Macaca fascicularis PACSIN1 Protein kinase C and casein kinase substrate in neurons protein 1

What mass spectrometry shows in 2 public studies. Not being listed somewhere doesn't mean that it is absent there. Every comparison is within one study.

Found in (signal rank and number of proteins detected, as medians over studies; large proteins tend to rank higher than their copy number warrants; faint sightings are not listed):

- cerebral cortex; no. 91 of 5300 (1 study)
- spinal cord; no. 310 of 5200 (1 study)

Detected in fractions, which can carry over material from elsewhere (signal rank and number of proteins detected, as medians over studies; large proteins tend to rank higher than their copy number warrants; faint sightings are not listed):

- cerebral cortex, synaptosomes; no. 22 of 7900 (1 study)